**PF3D7_0819000 – Cleavage and polyadenylation specificity factor subunit 2 in Plasmodium falciparum [Q8IB25]**

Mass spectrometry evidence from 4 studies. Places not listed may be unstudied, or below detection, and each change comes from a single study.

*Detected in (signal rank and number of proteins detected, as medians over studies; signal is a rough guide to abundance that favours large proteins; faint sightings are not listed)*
gametocytes  #1100 of 4300 (1 study)
cultured cells (Plasmodium falciparum with Homo sapiens)  #910 of 2500 (1 study)
asexual blood stage (Plasmodium falciparum with Homo sapiens)  #1900 of 5900 (1 study)
cultured cells  #2000 of 3800 (2 studies, 1800 to 2200)